Title: Alpha/beta-Hydrolases superfamily protein (MAGL16) in Arabidopsis thaliana [Q8VZV6]

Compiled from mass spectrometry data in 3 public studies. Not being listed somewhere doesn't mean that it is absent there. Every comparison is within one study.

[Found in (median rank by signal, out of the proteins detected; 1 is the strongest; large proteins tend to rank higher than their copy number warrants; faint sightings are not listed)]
seedling	#3100 of 6800 (1 study)
seed	#4100 of 7800 (1 study)

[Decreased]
var1-1 mutant vs wild type, under cold stress at 12 °C [whole Arabidopsis thaliana plants]: quantified only in WT cold (n=3)